Homo sapiens Tubulin polyglutamylase TTLL13 (TTLL13)

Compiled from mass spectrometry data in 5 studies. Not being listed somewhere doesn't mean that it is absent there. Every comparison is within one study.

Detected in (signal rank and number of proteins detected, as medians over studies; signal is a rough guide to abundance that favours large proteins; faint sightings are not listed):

hCMEC/D3 cells; #1600 of 3200 (1 study)
KM12L4a cells; #2900 of 5600 (1 study)

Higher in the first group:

10 mM FAC vs untreated, in human Huh7 hepatoma cells: 2.5-fold (n=4)
10 mM FAC with copper vs untreated, in human Huh7 hepatoma cells: 2.6-fold (n=4)
H2O2 (20 min) vs untreated, in chromatin fraction of human U2OS cells: 3-fold (n=4)

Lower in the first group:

osteogenic induction for 14 days vs growth medium (day 0), control shRNA cells, in human ASC/TERT1 adipose-derived mesenchymal stem cells carrying a control shRNA vector: 2-fold (n=3)